**Uncharacterized protein (VIT_17s0119g00050), Vitis vinifera**

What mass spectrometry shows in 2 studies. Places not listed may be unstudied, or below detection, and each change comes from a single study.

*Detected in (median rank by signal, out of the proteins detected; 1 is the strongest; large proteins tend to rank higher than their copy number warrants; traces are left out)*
berry skin — rank 59 of 1000 (1 study)
berry skin (Vitis vinifera with Vitis labrusca) — rank 54 of 820 (1 study)
berry skin (Vitis vinifera with Vitis berlandieri with Vitis riparia) — rank 120 of 1000 (1 study)
leaf petiole (Vitis vinifera with Grapevine red blotch virus) — rank 2500 of 4000 (1 study)